SM 18:0;O2/14:0

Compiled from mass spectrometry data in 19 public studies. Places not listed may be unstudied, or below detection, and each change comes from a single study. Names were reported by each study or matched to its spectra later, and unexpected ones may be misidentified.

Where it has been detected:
* blood plasma (Homo sapiens) | 5 studies
* blood plasma (Mus musculus) | 3 studies
* blood serum (Homo sapiens) | 2 studies
* SKOV3IP1 cells (Homo sapiens) | 1 study
* liver (Homo sapiens) | 1 study
* urine (Homo sapiens) | 1 study
* Th17 cells (Homo sapiens) | 1 study
* breast milk (Homo sapiens) | 1 study
* Jurkat cells (Homo sapiens) | 1 study
* activated T cell blasts (Homo sapiens) | 1 study
* HCT116 spheroids (Homo sapiens) | 1 study
* HT-29 spheroids (Homo sapiens) | 1 study
* HT-1080 cells (Homo sapiens) | 1 study
* heart (Mus musculus) | 1 study
* heart ventricle (Mus musculus) | 1 study

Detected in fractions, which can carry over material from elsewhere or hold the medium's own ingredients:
* corpus luteum, lipid droplets (Bos taurus) | 1 study
* skeletal muscle, mitochondria (Homo sapiens) | 1 study
* kidney cortex, mitochondria (Rattus norvegicus) | 1 study

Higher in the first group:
* breast milk of lactating women | 3 months after delivery vs at delivery | 1.9-fold (n=44)
* human HCT 116 colorectal cancer spheroids | cerulenin (IC50, 48 h) vs control | 1.6-fold (n=5)

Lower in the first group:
* blood plasma of adult male FVB/NJ mice | streptozotocin-induced diabetes (16 weeks) vs non-diabetic vehicle | 1.8-fold (n=6)
* ventricles of approximately 20-week-old female FVB/N mice | caPI3K transgene (homozygous) vs non-transgenic, females | 1.8-fold (n=12)